== Lithocholic acid ==

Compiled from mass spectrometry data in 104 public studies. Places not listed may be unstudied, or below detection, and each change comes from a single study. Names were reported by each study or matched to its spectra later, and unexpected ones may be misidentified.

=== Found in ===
• feces (Homo sapiens)  21 studies
• feces (Mus musculus)  21 studies
• blood serum (Homo sapiens)  9 studies
• stool (Homo sapiens)  5 studies
• cecal contents (Mus musculus)  4 studies
• feces (microbial community with Homo sapiens)  4 studies
• cecum (Mus musculus)  3 studies
• blood plasma (Mus musculus)  3 studies
• feces (Rattus norvegicus)  3 studies
• blood plasma (Rattus norvegicus)  3 studies
• feces (Acinonyx jubatus)  2 studies
• blood (Homo sapiens)  2 studies
• colon (Mus musculus)  2 studies
• liver (Mus musculus)  2 studies
• small intestine contents (Mus musculus)  2 studies
• colon contents (Mus musculus)  2 studies
• cecum (Rattus norvegicus)  2 studies
• feces (microbial community with Mus musculus)  2 studies
• eggs (Aedes albopictus)  1 study
• blood plasma (Bos taurus)  1 study
• uterine fluid (Bos taurus)  1 study
• feces (Callithrix jacchus)  1 study
• stool (Homo sapiens with Rattus norvegicus)  1 study
• duodenum (Homo sapiens with microbial community)  1 study
• jejunum (Homo sapiens with microbial community)  1 study
• blood plasma (Homo sapiens)  1 study
• amniotic fluid (Homo sapiens)  1 study
• hindgut (Kyphosus cinerascens)  1 study
• foregut and midgut (Kyphosus hawaiiensis)  1 study
• foregut and midgut (Kyphosus vaigiensis)  1 study
• liver (Macaca fascicularis)  1 study
• hepatic portal vein serum (Macaca fascicularis)  1 study
• lung (Macaca mulatta)  1 study
• trachea (Macaca mulatta)  1 study
• gut contents (Mus musculus)  1 study
• stool (Mus musculus)  1 study
• ileum (Mus musculus)  1 study
• kidney cortex (Mus musculus)  1 study
• cecal contents (Mus musculus with Bacteroides thetaiotaomicron with Collinsella aerofaciens with Eubacterium rectale with Parabacteroides distasonis with Edwardsiella tarda)  1 study
• cecal contents (Mus musculus with Bacteroides thetaiotaomicron with Collinsella aerofaciens with Eubacterium rectale with Parabacteroides distasonis with Edwardsiella tarda with Clostridium sporogenes)  1 study
• feces (Mus musculus with Bacteroides thetaiotaomicron with Collinsella aerofaciens with Eubacterium rectale with Parabacteroides distasonis with Edwardsiella tarda)  1 study
• feces (Mus musculus with Bacteroides thetaiotaomicron with Collinsella aerofaciens with Eubacterium rectale with Parabacteroides distasonis with Edwardsiella tarda with Clostridium sporogenes)  1 study
• heart (Mus musculus)  1 study
• kidney (Mus musculus)  1 study
• cecal contents (Mus musculus with Lactiplantibacillus plantarum)  1 study
• colon mucosa (Mus musculus)  1 study
• stomach contents (Mus musculus)  1 study
• mid small intestine contents (Mus musculus)  1 study
• distal small intestine contents (Mus musculus)  1 study
• feces (Mus musculus with Limosilactobacillus reuteri)  1 study
• extensor digitorum longus muscle (Mus musculus)  1 study
• soleus muscle (Mus musculus)  1 study
• blood serum (Mus musculus)  1 study
• blood serum (Rattus norvegicus)  1 study
• feces (Sus scrofa)  1 study
• feces (Sus scrofa with Escherichia coli)  1 study
• feces (microbial community with Canis lupus)  1 study
• feces (microbial community with Capra hircus)  1 study
• feces (microbial community with Equus quagga)  1 study
• feces (microbial community with Felis chaus)  1 study
• feces (microbial community with Felis margarita)  1 study
• feces (microbial community with Gorilla gorilla)  1 study
• feces (microbial community with Hyaena hyaena)  1 study
• feces (microbial community with Mandrillus sphinx)  1 study
• feces (microbial community with Nasua nasua)  1 study
• feces (microbial community with Ovis aries)  1 study
• feces (microbial community with Pan troglodytes)  1 study
• feces (microbial community with Panthera leo)  1 study
• feces (microbial community with Panthera pardus)  1 study
• feces (microbial community with Panthera tigris)  1 study
• feces (microbial community with Ursus arctos)  1 study
• feces (microbial community with Ursus thibetanus)  1 study
• feces (microbial community with Varecia variegata)  1 study
• feces (microbial community with Canis lupus familiaris)  1 study

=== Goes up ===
• plasma of male and female mice; high-fat diet vs control diet, in Dp16 mice: 5.1x (n=10)
• plasma of male and female mice; Dp16 vs wild type, both on high-fat diet: 4.8x (n=13)
• cecal contents of adult male Swiss Webster mice; five-member bacterial community vs germ-free: 2.5x (n=9)
• cecal contents of adult male Swiss Webster mice; six-member bacterial community vs germ-free: 3.1x (n=9)
• feces of adult male Swiss Webster mice; six-member bacterial community vs germ-free: 2.7x (n=3)
• feces of gnotobiotic Il10-deficient mice colonized with defined bacterial strains; GUT-103 therapy after EER colonization vs EER alone: 1.7x (n=8)
• feces of gnotobiotic Il10-deficient mice colonized with defined bacterial strains; GUT-103 prevention before EER colonization vs EER alone: 2.5x (n=7)
• stool of people with primary Clostridioides difficile infection; week 4 vs week 1 after diagnosis: 36x (n=36)
• feces of infants and young children; age 24 months vs birth: 52x (n=40)

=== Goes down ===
• serum of adults with cholelithiasis vs serum of adults; cholelithiasis with Liver-Gallbladder Damp-Heat syndrome vs healthy: 2.1x (n=28)
• cecal contents of C57BL/6J mice; metronidazole vs placebo, both on high-fat diet: quantified only in B6 HFD placebo (n=4)
• cecal contents of C57BL/6J mice; vancomycin vs placebo, both on high-fat diet: quantified only in B6 HFD placebo (n=4)
• cecal contents of 129S1/SvImJ mice; high-fat diet (placebo water) vs chow diet: 3.7x (n=4)
• cecal contents of 129S1/SvImJ mice; metronidazole vs placebo, both on high-fat diet: quantified only in 129J HFD placebo (n=4); this study has 2 more such comparisons
• luminal contents of the cecum of C57BL/6 mice; amoxicillin vs vehicle: 290x (n=6)
• cecum contents of mice; cefoperazone vs vehicle: 53x (n=5)
• cecum of male Wistar rats; antibiotic cocktail vs no antibiotics, in lean rats: 13x (n=6)
• cecum of male Wistar rats; antibiotic cocktail vs no antibiotics, in diet-induced obesity: 10x (n=6)
• colon contents of mice; cefoperazone vs vehicle: 37x (n=5)
• luminal contents of the colon of C57BL/6 mice; amoxicillin vs vehicle: 280x (n=5)
• luminal contents of the distal small intestine of C57BL/6 mice; amoxicillin vs vehicle: 27x (n=6)
• duodenum contents of mice; cefoperazone vs vehicle: 2.1x (n=5)
• feces of mice; germ-free vs conventionally raised, both treated with water: 27x (n=4)
• stool of people with an ileal pouch-anal anastomosis; ulcerative colitis vs familial adenomatous polyposis, both after ileal pouch-anal anastomosis: 33x (n=4)
• feces of female C57BL/6 mice; 2% cholestyramine diet vs control diet, day 21: 1.9x (n=6)
• feces of female C57BL/6 mice; 2% cholestyramine diet vs control diet, day 28: 8.2x (n=6)
• feces of female C57BL/6J mice bearing subcutaneous tumors; high-cellulose purified diet with 8% inulin vs low-fiber purified diet, both with anti-PD-1: 3.2x (n=6)
• intestinal contents of female mice; cefoperazone (10 days, no recovery) vs no antibiotics: 63x (n=5)
• intestinal contents of male mice; cefoperazone (10 days, no recovery) vs no antibiotics: 31x (n=5)
• ileum contents of mice; cefoperazone vs vehicle: 2.3x (n=5)
• jejunum contents of mice; cefoperazone vs vehicle: 1.7x (n=5)
• luminal contents of the mid small intestine of C57BL/6 mice; amoxicillin vs vehicle: 10x (n=6)
• luminal contents of the proximal small intestine of C57BL/6 mice; amoxicillin vs vehicle: 5.7x (n=6)
• luminal contents of the stomach of C57BL/6 mice; amoxicillin vs vehicle: 10x (n=6)
• stool of mice; cefoperazone vs vehicle: 68x (n=5)